**TG 16:1_32:2**

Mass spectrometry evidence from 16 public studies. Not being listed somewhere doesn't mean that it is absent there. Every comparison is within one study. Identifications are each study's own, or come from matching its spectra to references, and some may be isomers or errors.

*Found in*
• blood plasma (Homo sapiens); 4 studies
• liver (Mus musculus); 2 studies
• blood serum (Bos taurus); 1 study
• melanoma xenograft tumor (Homo sapiens with Mus musculus); 1 study
• blood serum (Homo sapiens); 1 study
• adipose stem cells (Homo sapiens); 1 study
• umbilical cord blood plasma (Homo sapiens); 1 study
• MCF-7 cells (Homo sapiens); 1 study
• T-47D cells (Homo sapiens); 1 study
• A549 cells (Homo sapiens); 1 study
• liver tumor (Mus musculus); 1 study
• blood plasma (Mus musculus); 1 study
• white adipose tissue (Myotis lucifugus); 1 study

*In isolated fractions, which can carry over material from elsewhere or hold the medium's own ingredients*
• SH-SY5Y cells, endolysosomes (Homo sapiens); 1 study

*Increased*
• long-chain triglyceride ketogenic diet vs control diet, in plasma of mice bearing WM47 human melanoma xenografts: 2× (n=7)
• TLR2 ligand (48 h) vs no ligand, both preloaded with acetylated LDL, in bone marrow-derived macrophages from male C57BL/6J mice: 2.6× (n=4)
• TLR3 ligand (48 h) vs no ligand, both preloaded with acetylated LDL, in bone marrow-derived macrophages from male C57BL/6J mice: 7.9× (n=4)
• TLR4 ligand (48 h) vs no ligand, both preloaded with acetylated LDL, in bone marrow-derived macrophages from male C57BL/6J mice: 36× (n=4)
• TLR7 ligand (48 h) vs no ligand, both preloaded with acetylated LDL, in bone marrow-derived macrophages from male C57BL/6J mice: 25× (n=4)
• TLR9 ligand (48 h) vs no ligand, both preloaded with acetylated LDL, in bone marrow-derived macrophages from male C57BL/6J mice: 5× (n=4)

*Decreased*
• palbociclib (200 nM, 7 days) vs DMSO, in human MCF-7 breast cancer cells: 1.8× (n=4)
• giredestrant (1 nM, 7 days) vs DMSO, in human T-47D breast cancer cells: 1.6× (n=4)
• giredestrant plus palbociclib (7 days) vs DMSO, in human T-47D breast cancer cells: 2.8× (n=4)